# Mesocricetus auratus Hyou1 – Hypoxia up-regulated protein 1

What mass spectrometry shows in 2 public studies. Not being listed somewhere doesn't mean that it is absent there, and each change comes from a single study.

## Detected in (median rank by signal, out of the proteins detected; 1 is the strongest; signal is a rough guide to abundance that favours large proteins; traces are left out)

• BHK-21 cells — no. 82 of 7000 (1 study)
• inferior colliculus — no. 620 of 5000 (1 study)

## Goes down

• 4 °C cold exposure vs 37 °C, in hamster BHK-21 fibroblast cells: 1.4× (n=4)